## Fructose-bisphosphate aldolase (FBA1), Candida albicans

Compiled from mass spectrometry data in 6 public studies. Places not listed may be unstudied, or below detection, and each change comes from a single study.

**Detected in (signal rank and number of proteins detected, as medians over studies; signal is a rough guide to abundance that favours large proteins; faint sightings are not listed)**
- cultured cells — #21 of 3600 (3 studies, 9 to 61)
- bone marrow-derived macrophages (Mus musculus with Candida albicans) — #82 of 9300 (1 study)

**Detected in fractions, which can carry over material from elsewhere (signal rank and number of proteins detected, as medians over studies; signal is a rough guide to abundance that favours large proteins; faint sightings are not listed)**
- biofilm, extracellular vesicles — #23 of 400 (1 study)
- cultured cells, mitochondria — #280 of 2000 (1 study)